**Indole-3-acetaldehyde**

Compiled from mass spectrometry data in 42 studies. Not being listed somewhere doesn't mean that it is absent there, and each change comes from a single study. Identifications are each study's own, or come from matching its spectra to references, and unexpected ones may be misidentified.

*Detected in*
* blood plasma (Homo sapiens) [7 studies]
* feces (Mus musculus) [4 studies]
* blood plasma (Mus musculus) [3 studies]
* liver (Mus musculus) [3 studies]
* blood (Homo sapiens) [2 studies]
* red blood cells (Homo sapiens) [2 studies]
* A375 cells (Homo sapiens) [2 studies]
* cultured cells (Bacillus amyloliquefaciens) [1 study]
* cultured cells (Bacillus simplex) [1 study]
* blood serum (Homo sapiens) [1 study]
* melanoma cells (Homo sapiens) [1 study]
* BeWo cells (Homo sapiens) [1 study]
* induced neurons (Homo sapiens) [1 study]
* CD8 CAR-T cells (Homo sapiens) [1 study]
* MDA-MB-453 cells (Homo sapiens) [1 study]
* BT-549 cells (Homo sapiens) [1 study]
* A375-VR cells (Homo sapiens) [1 study]
* feces (Mus musculus with Bacteroides acidifaciens) [1 study]
* feces (Mus musculus with Clostridia) [1 study]
* feces (Mus musculus with Escherichia coli) [1 study]
* placenta (Mus musculus) [1 study]
* urine (Mus musculus) [1 study]
* urine (Mus musculus with Bacteroides thetaiotaomicron with Collinsella aerofaciens with Eubacterium rectale with Parabacteroides distasonis with Edwardsiella tarda) [1 study]
* urine (Mus musculus with Bacteroides thetaiotaomicron with Collinsella aerofaciens with Eubacterium rectale with Parabacteroides distasonis with Edwardsiella tarda with Clostridium sporogenes) [1 study]
* urine (Mus musculus with Bacteroides thetaiotaomicron) [1 study]
* urine (Mus musculus with Clostridium sporogenes) [1 study]
* urine (Mus musculus with Citrobacter portucalensis) [1 study]
* lung (Mus musculus) [1 study]
* peritoneal macrophages (Mus musculus) [1 study]
* peritoneal macrophages (Mus musculus with Homo sapiens) [1 study]
* red blood cells (Mus musculus) [1 study]
* heart (Mus musculus) [1 study]
* kidney (Mus musculus) [1 study]
* duodenum (Mus musculus) [1 study]
* brain (Mus musculus) [1 study]
* cecum (Mus musculus) [1 study]
* cecum (Mus musculus with microbial community) [1 study]
* cecal contents (Mus musculus) [1 study]
* blood serum (Mus musculus) [1 study]
* hippocampus (Mus musculus) [1 study]
* CAR-T cells (Mus musculus) [1 study]
* spleen (Mus musculus) [1 study]
* bone marrow-derived macrophages (Mus musculus) [1 study]
* splenic Tfh cells (Mus musculus) [1 study]
* cultured cells (Pseudomonas donghuensis) [1 study]
* cultured cells (Pseudomonas frederiksbergensis) [1 study]
* cultured cells (Pseudomonas monteilii) [1 study]
* cultured cells (Pseudomonas plecoglossicida) [1 study]
* cultured cells (Pseudomonas putida) [1 study]
* cultured cells (Pseudomonas vranovensis) [1 study]
* blood plasma (Tamiasciurus hudsonicus) [1 study]
* small intestine contents (microbial community with Mus musculus) [1 study]
* cecal contents (microbial community with Mus musculus) [1 study]
* feces (microbial community with Mus musculus) [1 study]

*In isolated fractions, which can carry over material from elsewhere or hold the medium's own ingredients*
* culture medium (Caenorhabditis elegans) [1 study]
* BT-549 cells, culture medium (Homo sapiens) [1 study]
* MDA-MB-231 cells, culture medium (Homo sapiens) [1 study]
* culture medium (Homo sapiens) [1 study]
* SUM159PT cells, culture medium (Homo sapiens) [1 study]
* culture medium (Mus musculus) [1 study]

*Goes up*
* human BT549 breast cancer cells grown in suspension (poly-HEMA-coated plates) | 10 µM AT-0174 vs DMSO vehicle | 2-fold (n=3)
* cecal contents of BALB/c mice colonized with a 14-member synthetic human gut microbiota | fiber-rich vs fiber-free diet, both colonized with 14SM | 1.5-fold (n=4)
* cecal contents of BALB/c mice colonized with a 14-member synthetic human gut microbiota vs cecal contents of germ-free BALB/c mice | 14SM colonization vs germ-free, both on fiber-rich diet | 2-fold (n=4)
* spent medium from axenic Phaeodactylum tricornutum cultures | 12 days vs 0 days after inoculation | 17-fold (n=4)
* culture medium conditioned by mouse OP9 stromal cells vs DMEM culture medium incubated without cells | stromal cell conditioned medium vs unconditioned medium | 15-fold (n=5)
* feces of germ-free C57BL/6 mice | Bacteroides acidifaciens colonization vs germ-free | 1.7-fold (n=4)
* feces of adult male C57BL/6J mice | conventionally raised vs germ-free | 1.6-fold (n=9)
* conditioned culture medium of human SUM159PT breast cancer cells | TDO2 overexpression vs empty vector | 1.6-fold (n=3)

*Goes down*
* EDTA plasma of people tested for COVID-19 | COVID-19 positive vs COVID-19 negative | 1.6-fold (n=31)
* blood plasma of mice | 11 Gy irradiation vs not irradiated, saline-infused | 2.9-fold (n=4)
* blood plasma of mice | 11 Gy irradiation vs not irradiated, iron-loaded | 3.2-fold (n=5)
* CD8 CAR-T cells recovered from bone marrow of leukemia-bearing mice | MCJ knockout vs wild type | 26-fold (n=3)
* spleen of aged C57BL/6 mice | Berkeley sickle cell disease model vs wild type | 6.1-fold (n=8)
* spleen of aged C57BL/6 mice | HbbTh3/+ beta-thalassemia model vs wild type | 4.2-fold (n=9)
* urine of adult male Swiss Webster mice | five-member bacterial community vs germ-free | 1.7-fold (n=3)
* urine of adult male Swiss Webster mice | six-member bacterial community vs germ-free | 1.5-fold (n=3)